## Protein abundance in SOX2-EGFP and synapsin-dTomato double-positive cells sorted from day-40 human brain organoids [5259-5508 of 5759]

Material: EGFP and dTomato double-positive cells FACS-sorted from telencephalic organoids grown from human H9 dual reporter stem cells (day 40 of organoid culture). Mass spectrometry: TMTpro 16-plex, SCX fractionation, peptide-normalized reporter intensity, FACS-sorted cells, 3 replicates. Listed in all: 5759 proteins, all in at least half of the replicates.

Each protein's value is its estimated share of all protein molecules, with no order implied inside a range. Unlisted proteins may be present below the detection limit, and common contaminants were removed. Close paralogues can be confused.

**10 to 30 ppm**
ABL2 (Tyrosine-protein kinase ABL2)
ADNP2 (Activity-dependent neuroprotector homeobox protein 2)
ALDH1L2 (Mitochondrial 10-formyltetrahydrofolate dehydrogenase)
AMOTL2 (Angiomotin-like protein 2)
ARHGAP23 (Rho GTPase-activating protein 23)
ARMC9 (LisH domain-containing protein ARMC9)
ARPP21 (cAMP-regulated phosphoprotein 21)
B4GALNT1 (Beta-1,4 N-acetylgalactosaminyltransferase 1)
B4GALNT4 (N-acetyl-beta-glucosaminyl-glycoprotein 4-beta-N-acetylgalactosaminyltransferase 1)
BCAS3 (BCAS3 microtubule associated cell migration factor)
BICD2 (Protein bicaudal D homolog 2)
BLTP3B (Bridge-like lipid transfer protein family member 3B)
BRWD3 (Bromodomain and WD repeat-containing protein 3)
CARMIL1 (F-actin-uncapping protein LRRC16A)
CKAP2 (Cytoskeleton-associated protein 2)
CLYBL (Citramalyl-CoA lyase, mitochondrial)
CTTNBP2 (Cortactin-binding protein 2)
CYB5R4 (Cytochrome b5 reductase 4)
DDR1 (Epithelial discoidin domain-containing receptor 1)
DDX28 (Probable ATP-dependent RNA helicase DDX28)
DOCK3 (Dedicator of cytokinesis protein 3)
EDEM3 (ER degradation-enhancing alpha-mannosidase-like protein 3)
EIF2AK4 (eIF-2-alpha kinase GCN2)
EXOC6 (Exocyst complex component 6)
FBXO30 (F-box only protein 30)
GPSM2 (G-protein-signaling modulator 2)
GRIA2 (Glutamate receptor 2)
GUCY1A2 (Guanylate cyclase soluble subunit alpha-2)
HACE1 (E3 ubiquitin-protein ligase HACE1)
HDAC9 (Histone deacetylase 9)
HERC1 (Probable E3 ubiquitin-protein ligase HERC1)
IFT56 (Intraflagellar transport protein 56)
INTS8 (Integrator complex subunit 8)
ITGA6 (Integrin alpha-6)
JADE3 (Protein Jade-3)
KCNN2 (Small conductance calcium-activated potassium channel protein 2)
KLHL29 (Kelch-like protein 29)
KRT18 (Keratin, type I cytoskeletal 18)
LONRF2 (LON peptidase N-terminal domain and RING finger protein 2)
MADD (MAP kinase-activating death domain protein)
ME3 (NADP-dependent malic enzyme, mitochondrial)
MGA (MAX gene-associated protein)
MPDZ (Multiple PDZ domain protein)
MROH1 (Maestro heat-like repeat-containing protein family member 1)
MYCBP2 (E3 ubiquitin-protein ligase MYCBP2)
MYO1C (Unconventional myosin-Ic)
NCAPH2 (Condensin-2 complex subunit H2)
NEK1 (Serine/threonine-protein kinase Nek1)
OPLAH (5-oxoprolinase)
OSBPL6 (Oxysterol-binding protein-related protein 6)
PALS1 (Protein PALS1)
PAM (Peptidyl-glycine alpha-amidating monooxygenase)
PAXIP1 (PAX-interacting protein 1)
PDE4B (3',5'-cyclic-AMP phosphodiesterase 4B)
PEX1 (Peroxisomal ATPase PEX1)
PHF20 (PHD finger protein 20)
PHKG2 (Phosphorylase b kinase gamma catalytic chain, liver/testis isoform)
PIGN (GPI ethanolamine phosphate transferase 1)
PIKFYVE (1-phosphatidylinositol 3-phosphate 5-kinase)
PNMA8B (Paraneoplastic antigen-like protein 8B)
PRNP (Major prion protein)
PTPRA (Receptor-type tyrosine-protein phosphatase alpha)
RNF31 (E3 ubiquitin-protein ligase RNF31)
RPAP1 (RNA polymerase II-associated protein 1)
RTN4IP1 (NAD(P)H oxidoreductase RTN4IP1, mitochondrial)
SCARB1 (Scavenger receptor class B member 1)
SERPINB8 (Serpin B8)
SETD1B (Histone-lysine N-methyltransferase SETD1B)
SMAD5 (Mothers against decapentaplegic homolog 5)
SMARCAL1 (SWI/SNF-related matrix-associated actin-dependent regulator of chromatin subfamily A-like protein 1)
SOWAHC (Ankyrin repeat domain-containing protein SOWAHC)
SPATS2 (Spermatogenesis-associated serine-rich protein 2)
STK11IP (Serine/threonine-protein kinase 11-interacting protein)
STOM (Stomatin)
STON1 (Stonin-1)
TACC2 (Transforming acidic coiled-coil-containing protein 2)
TARS3 (Threonine--tRNA ligase 2, cytoplasmic)
TEX2 (Testis-expressed protein 2)
TFE3 (Transcription factor E3)
TRIM32 (E3 ubiquitin-protein ligase TRIM32)
TTBK1 (Tau-tubulin kinase 1)
TUT7 (Terminal uridylyltransferase 7)
UBN2 (Ubinuclein-2)
VPS13C (Intermembrane lipid transfer protein VPS13C)
VWA8 (von Willebrand factor A domain-containing protein 8)
WDR35 (WD repeat-containing protein 35)
ZBTB17 (Zinc finger and BTB domain-containing protein 17)
ZCCHC9 (Zinc finger CCHC domain-containing protein 9)
ZNF281 (Zinc finger protein 281)
ZNF592 (Zinc finger protein 592)
ZNF821 (Zinc finger protein 821)
ZZZ3 (ZZ-type zinc finger-containing protein 3)

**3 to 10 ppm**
ABCA3 (Phospholipid-transporting ATPase ABCA3)
ABCB8 (Mitochondrial potassium channel ATP-binding subunit)
ABCD4 (Lysosomal cobalamin transporter ABCD4)
AFTPH (Aftiphilin)
ALDH1A2 (Retinal dehydrogenase 2)
ALG13 (UDP-N-acetylglucosamine transferase subunit ALG13)
AMOT (Angiomotin)
ANK3 (Ankyrin-3)
ANO10 (Anoctamin-10)
AP4E1 (AP-4 complex subunit epsilon-1)
APC (Adenomatous polyposis coli protein)
APC2 (Adenomatous polyposis coli protein 2)
APLP1 (Amyloid beta precursor like protein 1)
ARAF (Serine/threonine-protein kinase A-Raf)
ARHGAP32 (Rho GTPase-activating protein 32)
ARHGEF6 (Rho guanine nucleotide exchange factor 6)
ASIC1 (Acid-sensing ion channel 1)
ATP2B2 (Plasma membrane calcium-transporting ATPase 2)
BACH1 (Transcription regulator protein BACH1)
BICD1 (Protein bicaudal D homolog 1)
BRPF3 (Bromodomain and PHD finger-containing protein 3)
BTBD2 (BTB/POZ domain-containing protein 2)
CACNB1 (Voltage-dependent L-type calcium channel subunit beta-1)
CAMKK1 (Calcium/calmodulin-dependent protein kinase kinase 1)
CARMIL3 (Capping protein, Arp2/3 and myosin-I linker protein 3)
CCNA2 (Cyclin-A2)
CENPT (Centromere protein T)
COL1A1 (Collagen alpha-1(I) chain)
COL1A2 (Collagen alpha-2(I) chain)
COL3A1 (Collagen alpha-1(III) chain)
CPNE6 (Copine-6)
CSNK1D (Casein kinase I isoform delta)
CUL7 (Cullin-7)
DCAF6 (DDB1- and CUL4-associated factor 6)
DENND4C (DENN domain-containing protein 4C)
DIAPH2 (Protein diaphanous homolog 2)
DOCK11 (Dedicator of cytokinesis protein 11)
DOP1B (Protein DOP1B)
DPP8 (Dipeptidyl peptidase 8)
DROSHA (Ribonuclease 3)
DYNC2H1 (Cytoplasmic dynein 2 heavy chain 1)
ELAPOR2 (Endosome/lysosome-associated apoptosis and autophagy regulator family member 2)
ELL (RNA polymerase II elongation factor ELL)
ELMO1 (Engulfment and cell motility protein 1)
EPHB2 (Ephrin type-B receptor 2)
ERBIN (Erbin)
ERCC6 (DNA excision repair protein ERCC-6)
ESRRA (Steroid hormone receptor ERR1)
FAM13A (Protein FAM13A)
FANCD2 (Fanconi anemia group D2 protein)
FASTKD2 (FAST kinase domain-containing protein 2, mitochondrial)
FBXW9 (F-box/WD repeat-containing protein 9)
FER (Tyrosine-protein kinase Fer)
FEZF2 (Fez family zinc finger protein 2)
GAREM1 (GRB2-associated and regulator of MAPK protein 1)
GRN (Progranulin)
HEATR6 (HEAT repeat-containing protein 6)
HECW2 (E3 ubiquitin-protein ligase HECW2)
HPS4 (BLOC-3 complex member HPS4)
HPS6 (BLOC-2 complex member HPS6)
JMJD1C (Probable JmjC domain-containing histone demethylation protein 2C)
KAZN (Kazrin)
KDM4C (Lysine-specific demethylase 4C)
KIF22 (Kinesin-like protein KIF22)
KLF16 (Krueppel-like factor 16)
KLHL42 (Kelch-like protein 42)
KMT2B (Histone-lysine N-methyltransferase 2B)
KMT2E (Inactive histone-lysine N-methyltransferase 2E)
LMF1 (Lipase maturation factor 1)
LTN1 (E3 ubiquitin-protein ligase listerin)
MBIP (MAP3K12-binding inhibitory protein 1)
MGAT5 (Alpha-1,6-mannosylglycoprotein 6-beta-N-acetylglucosaminyltransferase A)
MIB1 (E3 ubiquitin-protein ligase MIB1)
MOV10 (Helicase MOV-10)
MTFMT (Methionyl-tRNA formyltransferase, mitochondrial)
MTFR1 (Mitochondrial fission regulator 1)
MYT1L (Myelin transcription factor 1-like protein)
NADSYN1 (Glutamine-dependent NAD(+) synthetase)
NCAM2 (Neural cell adhesion molecule 2)
NCAPG2 (Condensin-2 complex subunit G2)
NEDD4 (E3 ubiquitin-protein ligase NEDD4)
NFKBIL1 (NF-kappa-B inhibitor-like protein 1)
NFX1 (Transcriptional repressor NF-X1)
NKTR (NK-tumor recognition protein)
NOM1 (Nucleolar MIF4G domain-containing protein 1)
NOTCH1 (Neurogenic locus notch homolog protein 1)
NPAS3 (Neuronal PAS domain-containing protein 3)
NRBP2 (Nuclear receptor-binding protein 2)
NRCAM (Neuronal cell adhesion molecule)
ODF2 (Outer dense fiber protein 2)
OTUD4 (OTU domain-containing protein 4)
PACC1 (Proton-activated chloride channel)
PAN2 (PAN2-PAN3 deadenylation complex catalytic subunit PAN2)
PI4KA (Phosphatidylinositol 4-kinase alpha)
PIBF1 (Progesterone-induced-blocking factor 1)
PLEKHA1 (Pleckstrin homology domain-containing family A member 1)
PLPP6 (Polyisoprenoid diphosphate/phosphate phosphohydrolase PLPP6)
PLXNB1 (Plexin-B1)
PNPLA6 (Patatin-like phospholipase domain-containing protein 6)
POLRMT (DNA-directed RNA polymerase, mitochondrial)
PPM1D (Protein phosphatase 1D)
PPP6R1 (Serine/threonine-protein phosphatase 6 regulatory subunit 1)
PRKCB (Protein kinase C beta type)
PROS1 (Vitamin K-dependent protein S)
RASA2 (Ras GTPase-activating protein 2)
RASAL2 (Ras GTPase-activating protein nGAP)
RBL2 (Retinoblastoma-like protein 2)
RBM19 (Probable RNA-binding protein 19)
SALL3 (Sal-like protein 3)
SARDH (Sarcosine dehydrogenase, mitochondrial)
SCUBE1 (Signal peptide, CUB and EGF-like domain-containing protein 1)
SELENOO (Protein adenylyltransferase SelO, mitochondrial)
SEMA4C (Semaphorin-4C)
SENP5 (Sentrin-specific protease 5)
SENP6 (Sentrin-specific protease 6)
SH3BP5L (SH3 domain-binding protein 5-like)
SH3GL3 (Endophilin-A3)
SHARPIN (Sharpin)
SHC3 (SHC-transforming protein 3)
SHROOM2 (Protein Shroom2)
SIPA1L3 (Signal-induced proliferation-associated 1-like protein 3)
SLC12A9 (Solute carrier family 12 member 9)
SLC38A10 (Solute carrier family 38 member 10)
SLC4A7 (Sodium bicarbonate cotransporter 3)
SMG5 (Nonsense-mediated mRNA decay factor SMG5)
SREBF2 (Sterol regulatory element-binding protein 2)
SULT1A1 (Sulfotransferase 1A1)
SUPT20H (Transcription factor SPT20 homolog)
SYNE1 (Nesprin-1)
TAF2 (Transcription initiation factor TFIID subunit 2)
TATDN2 (3'-5' RNA nuclease TATDN2)
THRA (Thyroid hormone receptor alpha)
TJP2 (Tight junction protein 2)
TLK1 (Serine/threonine-protein kinase tousled-like 1)
TNRC6C (Trinucleotide repeat-containing gene 6C protein)
TONSL (Tonsoku-like protein)
TOP3A (DNA topoisomerase 3-alpha)
TOPBP1 (DNA topoisomerase 2-binding protein 1)
TRIM5 (Tripartite motif-containing protein 5)
TRIOBP (TRIO and F-actin-binding protein)
TTC28 (Tetratricopeptide repeat protein 28)
TTF1 (Transcription termination factor 1)
TUT1 (Speckle targeted PIP5K1A-regulated poly(A) polymerase)
UBE3C (Ubiquitin-protein ligase E3C)
URB2 (Unhealthy ribosome biogenesis protein 2 homolog)
URGCP (Up-regulator of cell proliferation)
VPS13A (Intermembrane lipid transfer protein VPS13A)
WDR81 (WD repeat-containing protein 81)
ZBTB12 (Zinc finger and BTB domain-containing protein 12)
ZC3HAV1 (Zinc finger CCCH-type antiviral protein 1)
ZNF276 (Zinc finger protein 276)
ZNF319 (Zinc finger protein 319)
ZNF490 (Zinc finger protein 490)
ZNF521 (Zinc finger protein 521)
ZNF646 (Zinc finger protein 646)
ZNF777 (Zinc finger protein 777)
ZNF91 (Zinc finger protein 91)
ZSCAN26 (Zinc finger and SCAN domain-containing protein 26)